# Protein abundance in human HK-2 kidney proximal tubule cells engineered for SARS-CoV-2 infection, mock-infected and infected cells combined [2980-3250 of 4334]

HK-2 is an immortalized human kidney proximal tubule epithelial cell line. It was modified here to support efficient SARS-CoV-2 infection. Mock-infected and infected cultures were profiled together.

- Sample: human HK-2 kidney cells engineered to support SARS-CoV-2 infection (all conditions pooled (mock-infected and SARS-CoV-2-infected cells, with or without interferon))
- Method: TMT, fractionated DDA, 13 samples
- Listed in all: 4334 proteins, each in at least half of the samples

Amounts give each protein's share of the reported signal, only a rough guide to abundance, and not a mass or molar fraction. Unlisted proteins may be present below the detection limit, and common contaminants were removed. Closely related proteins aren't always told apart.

gene,protein,amount (ppm)
BABAM2,BRISC and BRCA1-A complex member 2,30
DNTTIP2,Deoxynucleotidyltransferase terminal-interacting protein 2,30
COMMD6,COMM domain-containing protein 6,30
PDLIM4,PDZ and LIM domain protein 4,30
RPP30,Ribonuclease P protein subunit p30,30
HEXIM1,Protein HEXIM1,30
SRSF4,Serine/arginine-rich splicing factor 4,30
LRP1,Prolow-density lipoprotein receptor-related protein 1,29
CNOT2,CCR4-NOT transcription complex subunit 2,29
HAUS5,HAUS augmin-like complex subunit 5,29
PTPN13,Tyrosine-protein phosphatase non-receptor type 13,29
EIF2B2,Translation initiation factor eIF2B subunit beta,29
ZNF579,Zinc finger protein 579,29
PHF14,PHD finger protein 14,29
SMN1,Survival motor neuron protein,29
NDUFAF3,NADH dehydrogenase [ubiquinone] 1 alpha subcomplex assembly factor 3,29
THUMPD3,tRNA (guanine(6)-N(2))-methyltransferase THUMP3,29
SLBP,Histone RNA hairpin-binding protein,29
ZMAT2,Zinc finger matrin-type protein 2,29
POM121/POM121C,Nuclear envelope pore membrane protein POM 121,29
GON7,EKC/KEOPS complex subunit GON7,29
RNF214,RING finger protein 214,29
RPIA,Ribose-5-phosphate isomerase,29
ELMO2,Engulfment and cell motility protein 2,29
GEMIN5,Gem-associated protein 5,29
CEBPZ,CCAAT/enhancer-binding protein zeta,29
RBM6,RNA-binding protein 6,29
SELENOF,Selenoprotein F,29
NOL6,Nucleolar protein 6,29
RAI1,Retinoic acid-induced protein 1,29
TIMP1,Metalloproteinase inhibitor 1,29
C1orf174,UPF0688 protein C1orf174,29
MRPS18B,Small ribosomal subunit protein mS40,29
GFM2,"Ribosome-releasing factor 2, mitochondrial",28
TNPO3,Transportin-3,28
ARFIP2,Arfaptin-2,28
TOMM5,Mitochondrial import receptor subunit TOM5 homolog,28
FAHD1,"Oxaloacetate tautomerase FAHD1, mitochondrial",28
IRS2,Insulin receptor substrate 2,28
TMEM87A,Transmembrane protein 87A,28
FAH,Fumarylacetoacetase,28
AKAP8,A-kinase anchor protein 8,28
MRPL24,Large ribosomal subunit protein uL24m,28
SPATS2,Spermatogenesis-associated serine-rich protein 2,28
TMF1,TATA element modulatory factor,28
SYNJ2BP,Synaptojanin-2-binding protein,28
APBB1IP,Amyloid beta A4 precursor protein-binding family B member 1-interacting protein,28
SEC24A,Protein transport protein Sec24A,28
MAPK14,Mitogen-activated protein kinase 14,28
RAP1GDS1,Rap1 GTPase-GDP dissociation stimulator 1,28
CDCA7L,Cell division cycle-associated 7-like protein,28
PEF1,Peflin,28
HMGCL/HMGCLL1,"Hydroxymethylglutaryl-CoA lyase, mitochondrial",28
PI4K2A,Phosphatidylinositol 4-kinase type 2-alpha,28
SCYL2,SCY1-like protein 2,28
RIPK1,Receptor-interacting serine/threonine-protein kinase 1,28
AACS,Acetoacetyl-CoA synthetase,28
ABCD3,ATP-binding cassette sub-family D member 3,28
GOSR1,Golgi SNAP receptor complex member 1,28
POLR1E,DNA-directed RNA polymerase I subunit RPA49,28
MRPS11,Small ribosomal subunit protein uS11m,27
PDZD11,PDZ domain-containing protein 11,27
SREK1,Splicing regulatory glutamine/lysine-rich protein 1,27
TOX4,TOX high mobility group box family member 4,27
COG4,Conserved oligomeric Golgi complex subunit 4,27
NDUFA7,NADH dehydrogenase [ubiquinone] 1 alpha subcomplex subunit 7,27
THOC1,THO complex subunit 1,27
VIPAS39,Spermatogenesis-defective protein 39 homolog,27
ALDH4A1,"Delta-1-pyrroline-5-carboxylate dehydrogenase, mitochondrial",27
SURF1,Surfeit locus protein 1,27
MOCS2,Molybdopterin synthase catalytic subunit,27
SLC25A4,ADP/ATP translocase 1,27
ALG13,UDP-N-acetylglucosamine transferase subunit ALG13,27
GOSR2,Golgi SNAP receptor complex member 2,27
QNG1,Queuosine 5'-phosphate N-glycosylase/hydrolase,27
TOLLIP,Toll-interacting protein,27
MORC2,ATPase MORC2,27
GTF3C2,General transcription factor 3C polypeptide 2,27
ZNF22,Zinc finger protein 22,27
STAT5A,Signal transducer and activator of transcription 5A,27
ISCU,Iron-sulfur cluster assembly enzyme ISCU,27
ATXN3,Ataxin-3,27
C19orf25,UPF0449 protein C19orf25,27
COL4A1/COL4A5,Collagen alpha-1(IV) chain,27
RANBP9,Ran-binding protein 9,27
KATNB1,Katanin p80 WD40 repeat-containing subunit B1,27
ZNF706,Zinc finger protein 706,27
MTCH1,Mitochondrial carrier homolog 1,26
PPP1CC,Serine/threonine-protein phosphatase PP1-gamma catalytic subunit,26
MBD1,Methyl-CpG-binding domain protein 1,26
LSM4,U6 snRNA-associated Sm-like protein LSm4,26
GPX8,Probable glutathione peroxidase 8,26
ZNF768,Zinc finger protein 768,26
POLR2I,DNA-directed RNA polymerase II subunit RPB9,26
CTPS2,CTP synthase 2,26
MTG1,Mitochondrial ribosome-associated GTPase 1,26
MRPL35,Large ribosomal subunit protein bL35m,26
TMEM33,Transmembrane protein 33,26
COX19,Cytochrome c oxidase assembly protein COX19,26
FAM91A1,Protein FAM91A1,26
TIMM8A,Mitochondrial import inner membrane translocase subunit Tim8 A,26
FRG1,Protein FRG1,26
PEX5,Peroxisomal targeting signal 1 receptor,26
RNF220,E3 ubiquitin-protein ligase RNF220,26
DOCK1,Dedicator of cytokinesis protein 1,26
SPAG5,Sperm-associated antigen 5,26
MDK,Midkine,26
SYNE2,Nesprin-2,26
SNAPIN,SNARE-associated protein Snapin,26
LBR,Delta(14)-sterol reductase LBR,26
MED1,Mediator of RNA polymerase II transcription subunit 1,26
ELP3,Elongator complex protein 3,26
EZH2/EZH1,Histone-lysine N-methyltransferase EZH2,26
SETX,Probable helicase senataxin,26
WBP2,WW domain-binding protein 2,26
SNUPN,Snurportin-1,26
GCC1,GRIP and coiled-coil domain-containing protein 1,26
NOSIP,Nitric oxide synthase-interacting protein,26
MDN1,Midasin,26
OSBPL8,Oxysterol-binding protein-related protein 8,26
PBX2,Pre-B-cell leukemia transcription factor 2,26
METTL13,eEF1A lysine and N-terminal methyltransferase,26
ARF6,ADP-ribosylation factor 6,26
DIAPH2,Protein diaphanous homolog 2,26
MRPS14,Small ribosomal subunit protein uS14m,26
LRRC58,Leucine-rich repeat-containing protein 58,26
MRPS18A,Large ribosomal subunit protein mL66,26
BAX,Apoptosis regulator BAX,26
LACTB,"Serine beta-lactamase-like protein LACTB, mitochondrial",26
FECH,"Ferrochelatase, mitochondrial",26
BUD13,BUD13 homolog,26
CIAO1,Probable cytosolic iron-sulfur protein assembly protein CIAO1,26
CLPB,Mitochondrial disaggregase,26
CYC1,"Cytochrome c1, heme protein, mitochondrial",26
PPP3CA,Protein phosphatase 3 catalytic subunit alpha,26
RBKS,Ribokinase,26
CCDC51,Mitochondrial potassium channel,26
ZNF592,Zinc finger protein 592,26
RPAP3,RNA polymerase II-associated protein 3,26
DHTKD1,2-oxoadipate dehydrogenase complex component E1,26
BCKDK,Branched-chain alpha-ketoacid dehydrogenase kinase,26
TRADD,Tumor necrosis factor receptor type 1-associated DEATH domain protein,26
ORC3,Origin recognition complex subunit 3,26
MNAT1,CDK-activating kinase assembly factor MAT1,25
HPF1,Histone PARylation factor 1,25
RBBP9,Serine hydrolase RBBP9,25
DDAH1,"N(G),N(G)-dimethylarginine dimethylaminohydrolase 1",25
RWDD4,RWD domain-containing protein 4,25
CPSF4,Cleavage and polyadenylation specificity factor subunit 4,25
UACA,Uveal autoantigen with coiled-coil domains and ankyrin repeats,25
FLYWCH2,FLYWCH family member 2,25
TFE3,Transcription factor E3,25
TIMM10,Mitochondrial import inner membrane translocase subunit Tim10,25
MRPL17,Large ribosomal subunit protein bL17m,25
CSNK1D,Casein kinase I isoform delta,25
KIF1C,Kinesin-like protein KIF1C,25
TBC1D13,TBC1 domain family member 13,25
REPS1,RalBP1-associated Eps domain-containing protein 1,25
TATDN1,Deoxyribonuclease TATDN1,25
SRC,Proto-oncogene tyrosine-protein kinase Src,25
INIP,SOSS complex subunit C,25
SCAF4,SR-related and CTD-associated factor 4,25
SLC44A2,Choline transporter-like protein 2,25
CHD1,Chromodomain-helicase-DNA-binding protein 1,25
WDR74,WD repeat-containing protein 74,25
TTC17,Tetratricopeptide repeat protein 17,25
TNRC6B,Trinucleotide repeat-containing gene 6B protein,25
SACS,Sacsin,25
CHD8,Chromodomain-helicase-DNA-binding protein 8,25
HIBCH,"3-hydroxyisobutyryl-CoA hydrolase, mitochondrial",25
TIMM8B,Mitochondrial import inner membrane translocase subunit Tim8 B,25
CRNKL1,Crooked neck-like protein 1,25
TTN,Titin,25
GGPS1,Geranylgeranyl pyrophosphate synthase,25
HTRA2,"Serine protease HTRA2, mitochondrial",25
PTPN2,Tyrosine-protein phosphatase non-receptor type 2,25
SYNJ2,Synaptojanin-2,25
DBT,"Lipoamide acyltransferase component of branched-chain alpha-keto acid dehydrogenase complex, mitochondrial",24
PACSIN3,Protein kinase C and casein kinase substrate in neurons protein 3,24
PRRC2B,Protein PRRC2B,24
CNOT3,CCR4-NOT transcription complex subunit 3,24
ERRFI1,ERBB receptor feedback inhibitor 1,24
LAMC2,Laminin subunit gamma-2,24
MRPL40,Large ribosomal subunit protein mL40,24
SNX17,Sorting nexin-17,24
PTCD3,Small ribosomal subunit protein mS39,24
SUZ12,Polycomb protein SUZ12,24
TBK1,Serine/threonine-protein kinase TBK1,24
TLE5,TLE family member 5,24
ABCA12,Glucosylceramide transporter ABCA12,24
NEDD1,Protein NEDD1,24
PPAN,Suppressor of SWI4 1 homolog,24
SMARCA2,SWI/SNF-related matrix-associated actin-dependent regulator of chromatin subfamily A member 2,24
TRIM32,E3 ubiquitin-protein ligase TRIM32,24
ARHGEF5,Rho guanine nucleotide exchange factor 5,24
RNASEH1,Ribonuclease H1,24
IBA57,"Iron-sulfur cluster assembly factor IBA57, mitochondrial",24
CFDP1,Craniofacial development protein 1,24
OS9,Protein OS-9,24
PHAX,Phosphorylated adapter RNA export protein,24
CGAS,Cyclic GMP-AMP synthase,24
MAP4K4,Mitogen-activated protein kinase kinase kinase kinase 4,24
ZNF428,Zinc finger protein 428,24
OTUD6B,Deubiquitinase OTUD6B,23
LYN,Tyrosine-protein kinase Lyn,23
WIPF2,WAS/WASL-interacting protein family member 2,23
ARL2,ADP-ribosylation factor-like protein 2,23
DOCK9,Dedicator of cytokinesis protein 9,23
SMYD4,Protein-lysine N-methyltransferase SMYD4,23
UNC119,Protein unc-119 homolog A,23
CDK13,Cyclin-dependent kinase 13,23
ORC2,Origin recognition complex subunit 2,23
AUTS2,Autism susceptibility gene 2 protein,23
ATP5MJ,"ATP synthase F(0) complex subunit j, mitochondrial",23
PIK3R4,Phosphoinositide 3-kinase regulatory subunit 4,23
MCCC1,"Methylcrotonoyl-CoA carboxylase subunit alpha, mitochondrial",23
PISD,"Phosphatidylserine decarboxylase proenzyme, mitochondrial",23
C11orf68,UPF0696 protein C11orf68,23
PSMG3,Proteasome assembly chaperone 3,23
BYSL,Bystin,23
MRPL22,Large ribosomal subunit protein uL22m,23
FGF2,Fibroblast growth factor 2,23
TRMT6,tRNA (adenine(58)-N(1))-methyltransferase non-catalytic subunit TRM6,23
SACM1L,Phosphatidylinositol-3-phosphatase SAC1,23
MARK3/MARK1,MAP/microtubule affinity-regulating kinase 3,23
CRYZL1,Quinone oxidoreductase-like protein 1,23
SCAMP2,Secretory carrier-associated membrane protein 2,23
COQ9,"Ubiquinone biosynthesis protein COQ9, mitochondrial",23
CPM,Carboxypeptidase M,23
SCARB1,Scavenger receptor class B member 1,23
NEDD4,E3 ubiquitin-protein ligase NEDD4,23
MT-CO2,Cytochrome c oxidase subunit 2,23
PPP1R11,E3 ubiquitin-protein ligase PPP1R11,23
POLD3,DNA polymerase delta subunit 3,23
TNS1,Tensin-1,23
ERGIC1,Endoplasmic reticulum-Golgi intermediate compartment protein 1,23
DDX41,Probable ATP-dependent RNA helicase DDX41,23
BRD2,Bromodomain-containing protein 2,23
ARL13B,ADP-ribosylation factor-like protein 13B,23
LYRM2,LYR motif-containing protein 2,23
UFM1,Ubiquitin-fold modifier 1,23
STAG2,Cohesin subunit SA-2,23
PHRF1,PHD and RING finger domain-containing protein 1,22
ISCA2,"Iron-sulfur cluster assembly 2 homolog, mitochondrial",22
CHMP1B,Charged multivesicular body protein 1b,22
MET,Hepatocyte growth factor receptor,22
DDX55,ATP-dependent RNA helicase DDX55,22
FAM114A2,Protein FAM114A2,22
MASTL,Serine/threonine-protein kinase greatwall,22
PDE6D,"Retinal rod rhodopsin-sensitive cGMP 3',5'-cyclic phosphodiesterase subunit delta",22
SMG8,Nonsense-mediated mRNA decay factor SMG8,22
NPC1,NPC intracellular cholesterol transporter 1,22
MFGE8,Lactadherin,22
NABP2,SOSS complex subunit B1,22
HIBADH,"3-hydroxyisobutyrate dehydrogenase, mitochondrial",22
MIER1,Mesoderm induction early response protein 1,22
ALKBH5,RNA demethylase ALKBH5,22
NFAT5,Nuclear factor of activated T-cells 5,22
ENDOG,"Endonuclease G, mitochondrial",22
ZFYVE1,Zinc finger FYVE domain-containing protein 1,22
NPM3,Nucleoplasmin-3,22
VPS45,Vacuolar protein sorting-associated protein 45,22
HGH1,Protein HGH1 homolog,22
DARS2,"Aspartate--tRNA ligase, mitochondrial",22
FAT1,Protocadherin Fat 1,22
PTPN6,Tyrosine-protein phosphatase non-receptor type 6,22
DYNC2H1,Cytoplasmic dynein 2 heavy chain 1,22
FSD1,Fibronectin type III and SPRY domain-containing protein 1,22
GNL3L,Guanine nucleotide-binding protein-like 3-like protein,22
SARS2,"Serine--tRNA ligase, mitochondrial",22
GPALPP1,GPALPP motifs-containing protein 1,22